Title: Cavia porcellus Isochorismatase domain-containing protein (ISOC1) [H0UUD5]

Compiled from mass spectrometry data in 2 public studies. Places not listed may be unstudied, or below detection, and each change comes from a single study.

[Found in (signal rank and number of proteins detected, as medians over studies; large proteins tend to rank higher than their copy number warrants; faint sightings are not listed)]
retina — rank 790 of 6600 (1 study)
sclera — rank 830 of 6100 (1 study)
cochlea — rank 390 of 1300 (1 study)
choroid — rank 1500 of 6700 (1 study)